ZNF878 Zinc finger protein 878 in Homo sapiens

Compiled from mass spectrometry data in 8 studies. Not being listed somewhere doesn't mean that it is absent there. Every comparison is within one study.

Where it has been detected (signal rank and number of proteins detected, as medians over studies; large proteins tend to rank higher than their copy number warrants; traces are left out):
SW1463 cells — no. 1100 of 8600 (1 study)
HUVEC-CS cells — no. 3400 of 5900 (1 study)
SW620 cells — no. 4200 of 7200 (1 study)
Merkel cell carcinoma xenograft tumor (Homo sapiens with Mus musculus) — no. 6900 of 11000 (1 study)

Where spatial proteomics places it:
nucleus — NCI-H1975 cells, NCI-H2009 cells

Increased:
CTCF degradation by IAA (12 h) vs untreated [human SEM B-cell acute lymphoblastic leukemia cells carrying an auxin-inducible degron on CTCF]: 1.3× (n=3)
CTCF degradation by IAA (24 h) vs untreated [human SEM B-cell acute lymphoblastic leukemia cells carrying an auxin-inducible degron on CTCF]: 1.5× (n=3)
CTCF degradation by IAA (48 h) vs untreated [human SEM B-cell acute lymphoblastic leukemia cells carrying an auxin-inducible degron on CTCF]: 1.5× (n=3)

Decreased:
induced hepatocytes vs iPSCs, both control [induced hepatocytes differentiated from human iPSCs in culture vs human induced pluripotent stem cells]: 1.7× (n=5)
2% DMSO vs N2B27 medium without DMSO [human naive pluripotent stem cells differentiated in 2D culture toward trophectoderm]: 1.8×